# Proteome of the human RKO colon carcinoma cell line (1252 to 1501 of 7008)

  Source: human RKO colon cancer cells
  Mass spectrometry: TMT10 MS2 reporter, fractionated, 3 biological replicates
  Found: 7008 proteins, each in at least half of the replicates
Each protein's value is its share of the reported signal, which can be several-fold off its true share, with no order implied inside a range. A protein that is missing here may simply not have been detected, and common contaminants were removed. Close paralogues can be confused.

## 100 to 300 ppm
ABCC1 (Multidrug resistance-associated protein 1) [P33527]; ABCD3 (ATP-binding cassette sub-family D member 3) [P28288]; ACBD5 (Acyl-CoA-binding domain-containing protein 5) [Q5T8D3]; ACTL6A (Actin-like protein 6A) [O96019]; ACTR1A (Alpha-centractin) [P61163]; ACTR2 (Actin-related protein 2) [P61160]; AIMP2 (Aminoacyl tRNA synthase complex-interacting multifunctional protein 2) [Q13155]; AKAP8 (A-kinase anchor protein 8) [O43823]; ALAS1 (5-aminolevulinate synthase, non-specific, mitochondrial) [P13196]; ALDH1B1 (Aldehyde dehydrogenase X, mitochondrial) [P30837]; ALDH7A1 (Alpha-aminoadipic semialdehyde dehydrogenase) [P49419]; AP1G1 (AP-1 complex subunit gamma-1) [O43747]; AP2A1 (AP-2 complex subunit alpha-1) [O95782]; AP3D1 (AP-3 complex subunit delta-1) [O14617]; ARHGDIA (Rho GDP-dissociation inhibitor 1) [P52565]; ARHGEF28 (Rho guanine nucleotide exchange factor 28) [Q8N1W1]; ARIH1 (E3 ubiquitin-protein ligase ARIH1) [Q9Y4X5]; ATP13A1 (Endoplasmic reticulum transmembrane helix translocase) [Q9HD20]; ATRX (Transcriptional regulator ATRX) [P46100]; BAG3 (BAG family molecular chaperone regulator 3) [O95817]; BAIAP2L1 (BAR/IMD domain-containing adapter protein 2-like 1) [Q9UHR4]; C11orf98 (Uncharacterized protein C11orf98) [E9PRG8]; C1QBP (Complement component 1 Q subcomponent-binding protein, mitochondrial) [Q07021]; C7orf25 (UPF0415 protein C7orf25) [Q9BPX7]; C8orf33 (UPF0488 protein C8orf33) [Q9H7E9].
CBX3 (Chromobox protein homolog 3) [Q13185]; CC2D1B (Coiled-coil and C2 domain-containing protein 1B) [Q5T0F9]; CCDC25 (Coiled-coil domain-containing protein 25) [Q86WR0]; CCDC47 (PAT complex subunit CCDC47) [Q96A33]; CCDC88A (Girdin) [Q3V6T2]; CCNT1 (Cyclin-T1) [O60563]; CDC42BPB (Serine/threonine-protein kinase MRCK beta) [Q9Y5S2]; CDK1 (Cyclin-dependent kinase 1) [P06493]; CDK11B (Cyclin-dependent kinase 11B) [P21127]; CETN2 (Centrin-2) [P41208]; CGN (Cingulin) [Q9P2M7]; CIZ1 (Cip1-interacting zinc finger protein) [Q9ULV3]; CKAP2 (Cytoskeleton-associated protein 2) [Q8WWK9]; CLTA (Clathrin light chain A) [P09496]; CNBP (CCHC-type zinc finger nucleic acid binding protein) [P62633]; CNOT10 (CCR4-NOT transcription complex subunit 10) [Q9H9A5]; CNOT2 (CCR4-NOT transcription complex subunit 2) [Q9NZN8]; CNP (2',3'-cyclic-nucleotide 3'-phosphodiesterase) [P09543]; COG4 (Conserved oligomeric Golgi complex subunit 4) [Q9H9E3]; COX6C (Cytochrome c oxidase subunit 6C) [P09669]; CRK (Adapter molecule crk) [P46108]; CRYZ (Quinone oxidoreductase) [Q08257]; CSNK1A1/CSNK1A1L (Casein kinase I isoform alpha) [P48729]; CSNK2A1/CSNK2A3 (Casein kinase II subunit alpha) [P68400]; CTCF (Transcriptional repressor CTCF) [P49711].
CUL5 (Cullin-5) [Q93034]; DCAF13 (DDB1- and CUL4-associated factor 13) [Q9NV06]; DCUN1D1 (DCN1-like protein 1) [Q96GG9]; DDX10 (Probable ATP-dependent RNA helicase DDX10) [Q13206]; DECR1 (2,4-dienoyl-CoA reductase [(3E)-enoyl-CoA-producing], mitochondrial) [Q16698]; DIP2B (Disco-interacting protein 2 homolog B) [Q9P265]; DIS3L2 (DIS3-like exonuclease 2) [Q8IYB7]; DNAJB14 (DnaJ homolog subfamily B member 14) [Q8TBM8]; DNAJC3 (DnaJ homolog subfamily C member 3) [Q13217]; DNAJC9 (DnaJ homolog subfamily C member 9) [Q8WXX5]; DSTN (Destrin) [P60981]; DYNC1LI1 (Cytoplasmic dynein 1 light intermediate chain 1) [Q9Y6G9]; DYNC1LI2 (Cytoplasmic dynein 1 light intermediate chain 2) [O43237]; EEF1B2 (Elongation factor 1-beta) [P24534]; EFL1 (Elongation factor-like GTPase 1) [Q7Z2Z2]; EFNB2 (Ephrin-B2) [P52799]; EHBP1L1 (EH domain-binding protein 1-like protein 1) [Q8N3D4]; EHD4 (EH domain-containing protein 4) [Q9H223]; EIF3M (Eukaryotic translation initiation factor 3 subunit M) [Q7L2H7]; EIF4ENIF1 (Eukaryotic translation initiation factor 4E transporter) [Q9NRA8]; EMC1 (ER membrane protein complex subunit 1) [Q8N766]; EML4 (Echinoderm microtubule-associated protein-like 4) [Q9HC35]; ENAH (Protein enabled homolog) [Q8N8S7]; ENO2 (Gamma-enolase) [P09104]; EXOC4 (Exocyst complex component 4) [Q96A65].
EXOC5 (Exocyst complex component 5) [O00471]; EXOSC8 (Exosome complex component RRP43) [Q96B26]; EXOSC9 (Exosome complex component RRP45) [Q06265]; FAM114A2 (Protein FAM114A2) [Q9NRY5]; FAM136A (Protein FAM136A) [Q96C01]; FASTKD2 (FAST kinase domain-containing protein 2, mitochondrial) [Q9NYY8]; FERMT1 (Fermitin family homolog 1) [Q9BQL6]; FKBP3 (Peptidyl-prolyl cis-trans isomerase FKBP3) [Q00688]; FLOT2 (Flotillin-2) [Q14254]; FMNL3 (Formin-like protein 3) [Q8IVF7]; FNBP4 (Formin-binding protein 4) [Q8N3X1]; FXR2 (RNA-binding protein FXR2) [P51116]; GALNT6 (Polypeptide N-acetylgalactosaminyltransferase 6) [Q8NCL4]; GCC1 (GRIP and coiled-coil domain-containing protein 1) [Q96CN9]; GGCT (Gamma-glutamylcyclotransferase) [O75223]; GOLGA1 (Golgin subfamily A member 1) [Q92805]; GPATCH8 (G patch domain-containing protein 8) [Q9UKJ3]; GPRIN1 (G protein-regulated inducer of neurite outgrowth 1) [Q7Z2K8]; GPS1 (COP9 signalosome complex subunit 1) [Q13098]; GTF3C3 (General transcription factor 3C polypeptide 3) [Q9Y5Q9]; HAUS6 (HAUS augmin-like complex subunit 6) [Q7Z4H7]; HLA-C (HLA class I histocompatibility antigen, C alpha chain) [P10321]; HMGB2 (High mobility group protein B2) [P26583]; HMOX2 (Heme oxygenase 2) [P30519]; HPCAL1/HPCA (Hippocalcin-like protein 1) [P37235].
ILKAP (Integrin-linked kinase-associated serine/threonine phosphatase 2C) [Q9H0C8]; IMPDH1 (Inosine-5'-monophosphate dehydrogenase 1) [P20839]; INTS13 (Integrator complex subunit 13) [Q9NVM9]; IPO7 (Importin-7) [O95373]; KATNA1 (Katanin p60 ATPase-containing subunit A1) [O75449]; KIF3A (Kinesin-like protein KIF3A) [Q9Y496]; KIFC1 (Kinesin-like protein KIFC1) [Q9BW19]; KPNA2 (Importin subunit alpha-1) [P52292]; LAMA5 (Laminin subunit alpha-5) [O15230]; LAMB3 (Laminin subunit beta-3) [Q13751]; LAMC1 (Laminin subunit gamma-1) [P11047]; LARP4B (La-related protein 4B) [Q92615]; LARP7 (La-related protein 7) [Q4G0J3]; LBR (Delta(14)-sterol reductase LBR) [Q14739]; LDLR (Low-density lipoprotein receptor) [P01130]; LGALS8 (Galectin-8) [O00214]; LIG3 (DNA ligase 3) [P49916]; LRRC40 (Leucine-rich repeat-containing protein 40) [Q9H9A6]; LTN1 (E3 ubiquitin-protein ligase listerin) [O94822]; LUC7L (Putative RNA-binding protein Luc7-like 1) [Q9NQ29]; LYPLA1 (Acyl-protein thioesterase 1) [O75608]; MAGED2 (Melanoma-associated antigen D2) [Q9UNF1]; MAGOH (Protein mago nashi homolog) [P61326]; MKLN1 (Muskelin) [Q9UL63]; MRPS15 (Small ribosomal subunit protein uS15m) [P82914].
MRPS9 (Small ribosomal subunit protein uS9m) [P82933]; MRS2 (Magnesium transporter MRS2 homolog, mitochondrial) [Q9HD23]; MSN (Moesin) [P26038]; MYL6 (Myosin light polypeptide 6) [P60660]; MYO18A (Unconventional myosin-XVIIIa) [Q92614]; MYO9B (Unconventional myosin-IXb) [Q13459]; NAA10 (N-alpha-acetyltransferase 10) [P41227]; NAA25 (N-alpha-acetyltransferase 25, NatB auxiliary subunit) [Q14CX7]; NAA50 (N-alpha-acetyltransferase 50) [E7EQ69]; NANS (N-acetylneuraminate-9-phosphate synthase) [Q9NR45]; NAPA (Alpha-soluble NSF attachment protein) [P54920]; NCAPG (Condensin complex subunit 3) [Q9BPX3]; NDUFV1 (NADH dehydrogenase [ubiquinone] flavoprotein 1, mitochondrial) [P49821]; NHLRC2 (NHL repeat-containing protein 2) [Q8NBF2]; NSRP1 (Nuclear speckle splicing regulatory protein 1) [Q9H0G5]; NUCB1 (Nucleobindin-1) [Q02818]; NUDT5 (ADP-sugar pyrophosphatase) [Q9UKK9]; OAS3 (2'-5'-oligoadenylate synthase 3) [Q9Y6K5]; OBI1 (ORC ubiquitin ligase 1) [Q5W0B1]; OCRL (Inositol polyphosphate 5-phosphatase OCRL) [Q01968]; OGDH (2-oxoglutarate dehydrogenase complex component E1) [Q02218]; OGFOD1 (Prolyl 3-hydroxylase OGFOD1) [Q8N543]; ORC2 (Origin recognition complex subunit 2) [Q13416]; PAFAH1B1 (Platelet-activating factor acetylhydrolase IB subunit beta) [P43034]; PDE12 (2',5'-phosphodiesterase 12) [Q6L8Q7].
PDHA1 (Pyruvate dehydrogenase E1 component subunit alpha, somatic form, mitochondrial) [P08559]; PDHB (Pyruvate dehydrogenase E1 component subunit beta, mitochondrial) [P11177]; PFDN6 (Prefoldin subunit 6) [O15212]; PLCG1 (1-phosphatidylinositol 4,5-bisphosphate phosphodiesterase gamma-1) [P19174]; PLPBP (Pyridoxal phosphate homeostasis protein) [O94903]; PMM2 (Phosphomannomutase 2) [O15305]; POLD1 (DNA polymerase delta catalytic subunit) [P28340]; PPAT (Amidophosphoribosyltransferase) [Q06203]; PPME1 (Protein phosphatase methylesterase 1) [Q9Y570]; PPP1R10 (Serine/threonine-protein phosphatase 1 regulatory subunit 10) [Q96QC0]; PPP2R1B (Serine/threonine-protein phosphatase 2A 65 kDa regulatory subunit A beta isoform) [P30154]; PPP2R2A (Serine/threonine-protein phosphatase 2A 55 kDa regulatory subunit B alpha isoform) [P63151]; PRPF19 (Pre-mRNA-processing factor 19) [Q9UMS4]; PRPF31 (U4/U6 small nuclear ribonucleoprotein Prp31) [Q8WWY3]; PSMA7 (Proteasome subunit alpha type-7) [O14818]; PSMB2 (Proteasome subunit beta type-2) [P49721]; PSMC4 (26S proteasome regulatory subunit 6B) [P43686]; PSMD5 (26S proteasome non-ATPase regulatory subunit 5) [Q16401]; PSMD9 (26S proteasome non-ATPase regulatory subunit 9) [O00233]; PTCD1 (Pentatricopeptide repeat-containing protein 1, mitochondrial) [O75127]; PTCD3 (Small ribosomal subunit protein mS39) [Q96EY7]; PTGES2 (Prostaglandin E synthase 2) [Q9H7Z7]; PTPN2 (Tyrosine-protein phosphatase non-receptor type 2) [P17706]; PTPN23 (Tyrosine-protein phosphatase non-receptor type 23) [Q9H3S7]; PWP1 (Periodic tryptophan protein 1 homolog) [Q13610].
RAB35 (Ras-related protein Rab-35) [Q15286]; RAB6A (Ras-related protein Rab-6A) [P20340]; RAB7A (Ras-related protein Rab-7a) [P51149]; RABGEF1 (Rab5 GDP/GTP exchange factor) [Q9UJ41]; RBM12B (RNA-binding protein 12B) [Q8IXT5]; RBM15 (RNA-binding protein 15) [Q96T37]; RBM4 (RNA-binding protein 4) [Q9BWF3]; RCC2 (Protein RCC2) [Q9P258]; RPL11 (Large ribosomal subunit protein uL5) [P62913]; RPL13A (Large ribosomal subunit protein uL13) [P40429]; RPL18 (Large ribosomal subunit protein eL18) [Q07020]; RPL23A (Large ribosomal subunit protein uL23) [P62750]; RPL36A (Large ribosomal subunit protein eL42) [P83881]; RPRD1B (Regulation of nuclear pre-mRNA domain-containing protein 1B) [Q9NQG5]; RPS11 (Small ribosomal subunit protein uS17) [P62280]; RPS18 (Small ribosomal subunit protein uS13) [P62269]; RPS2 (Small ribosomal subunit protein uS5) [P15880]; RPSA (Small ribosomal subunit protein uS2) [P08865]; RTF2 (Replication termination factor 2) [Q9BY42]; RUVBL1 (RuvB-like 1) [Q9Y265]; S100A11 (Protein S100-A11) [P31949]; SACM1L (Phosphatidylinositol-3-phosphatase SAC1) [Q9NTJ5]; SCAF8 (SR-related and CTD-associated factor 8) [Q9UPN6]; SCP2 (Sterol carrier protein 2) [P22307]; SETD3 (Actin-histidine N-methyltransferase) [Q86TU7].
SLC1A5 (Neutral amino acid transporter B(0)) [Q15758]; SLC25A3 (Solute carrier family 25 member 3) [Q00325]; SLC27A4 (Long-chain fatty acid transport protein 4) [Q6P1M0]; SMS (Spermine synthase) [P52788]; SMURF2 (E3 ubiquitin-protein ligase SMURF2) [Q9HAU4]; SP100 (Nuclear autoantigen Sp-100) [P23497]; SPAG5 (Sperm-associated antigen 5) [Q96R06]; SPTLC1 (Serine palmitoyltransferase 1) [O15269]; SRPK1 (SRSF protein kinase 1) [Q96SB4]; SRRM1 (Serine/arginine repetitive matrix protein 1) [Q8IYB3]; SRSF4 (Serine/arginine-rich splicing factor 4) [Q08170]; SRSF7 (Serine/arginine-rich splicing factor 7) [Q16629]; STAT1 (Signal transducer and activator of transcription 1-alpha/beta) [P42224]; STXBP1 (Syntaxin-binding protein 1) [P61764]; SUGP2 (SURP and G-patch domain-containing protein 2) [Q8IX01]; TACC1 (Transforming acidic coiled-coil-containing protein 1) [O75410]; TAGLN2 (Transgelin-2) [P37802]; TASOR (Protein TASOR) [Q9UK61]; TASOR2 (Protein TASOR 2) [Q5VWN6]; TBC1D13 (TBC1 domain family member 13) [Q9NVG8]; TBC1D4 (TBC1 domain family member 4) [O60343]; TBK1 (Serine/threonine-protein kinase TBK1) [Q9UHD2]; TCF20 (Transcription factor 20) [Q9UGU0]; TCF25 (Ribosome quality control complex subunit TCF25) [Q9BQ70]; TECR (Very-long-chain enoyl-CoA reductase) [Q9NZ01].
TEX10 (Testis-expressed protein 10) [Q9NXF1]; TIAL1 (Nucleolysin TIAR) [Q01085]; TIMM50 (Mitochondrial import inner membrane translocase subunit TIM50) [Q3ZCQ8]; TRIP13 (Pachytene checkpoint protein 2 homolog) [Q15645]; TRIR (Telomerase RNA component interacting RNase) [Q9BQ61]; TRMT1 (tRNA (guanine(26)-N(2))-dimethyltransferase) [Q9NXH9]; U2AF2 (Splicing factor U2AF 65 kDa subunit) [P26368]; UBAP2 (Ubiquitin-associated protein 2) [Q5T6F2]; UBE2O ((E3-independent) E2 ubiquitin-conjugating enzyme) [Q9C0C9]; UGGT1 (UDP-glucose:glycoprotein glucosyltransferase 1) [Q9NYU2]; UPF2 (Regulator of nonsense transcripts 2) [Q9HAU5]; URB2 (Unhealthy ribosome biogenesis protein 2 homolog) [Q14146]; USP10 (Ubiquitin carboxyl-terminal hydrolase 10) [Q14694]; USP22 (Ubiquitin carboxyl-terminal hydrolase 22) [Q9UPT9]; USP48 (Ubiquitin carboxyl-terminal hydrolase 48) [Q86UV5]; USP8 (Ubiquitin carboxyl-terminal hydrolase 8) [P40818]; VPS13C (Intermembrane lipid transfer protein VPS13C) [Q709C8]; VPS4B (Vacuolar protein sorting-associated protein 4B) [O75351]; YARS2 (Tyrosine--tRNA ligase, mitochondrial) [Q9Y2Z4]; YBX3 (Y-box-binding protein 3) [P16989]; ZC2HC1A (Zinc finger C2HC domain-containing protein 1A) [Q96GY0]; ZC3H7A (Zinc finger CCCH domain-containing protein 7A) [Q8IWR0]; ZFP36L1 (mRNA decay activator protein ZFP36L1) [Q07352]; ZMPSTE24 (CAAX prenyl protease 1 homolog) [O75844]; ZNF622 (Cytoplasmic 60S subunit biogenesis factor ZNF622) [Q969S3].